== Uncharacterized protein (TCDM_00928) in Trypanosoma cruzi [V5BVD3] ==

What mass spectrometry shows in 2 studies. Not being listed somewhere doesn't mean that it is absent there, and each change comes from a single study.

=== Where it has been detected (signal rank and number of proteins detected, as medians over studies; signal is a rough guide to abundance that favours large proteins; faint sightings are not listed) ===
cultured cells (Trypanosoma cruzi with Rattus norvegicus) — #930 of 3100 (1 study)
cultured cells — #2200 of 3500 (2 studies, 2000 to 2500)

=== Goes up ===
amastigotes vs epimastigotes [Trypanosoma cruzi Sylvio X10 amastigotes purified from infected H9-C2 cardiomyocyte cultures vs Trypanosoma cruzi Sylvio X10 epimastigotes from axenic culture]: 4.8x (n=4)
cell-derived trypomastigotes vs epimastigotes [Trypanosoma cruzi Sylvio X10 cell culture-derived trypomastigotes from infected H9-C2 cardiomyocyte cultures vs Trypanosoma cruzi Sylvio X10 epimastigotes from axenic culture]: 1.3x (n=4)